**psmd4a 26S proteasome non-ATPase regulatory subunit 4, Danio rerio**

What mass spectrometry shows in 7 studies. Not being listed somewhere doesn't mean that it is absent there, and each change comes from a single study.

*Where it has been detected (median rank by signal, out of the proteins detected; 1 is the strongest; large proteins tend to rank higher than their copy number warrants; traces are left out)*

  sperm  rank 700 of 4700 (1 study)
  ventricle  rank 1200 of 5000 (1 study)
  atrium  rank 1300 of 5300 (1 study)
  embryo  rank 1300 of 3800 (1 study)
  eye  rank 1300 of 2700 (1 study)
  larval trunk  rank 2000 of 5700 (1 study)
  PAC2 cells  rank 3300 of 6400 (1 study)

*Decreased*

  bbs1 knockout vs wild type [whole eyes of adult zebrafish]: 2.4-fold (n=4)

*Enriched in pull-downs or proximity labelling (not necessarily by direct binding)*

  AHA-labeled (4 mM, 48 h) vs unlabeled control [BONCAT (DBCO-agarose click) pull-downs from whole zebrafish larvae]: 20-fold (n=3)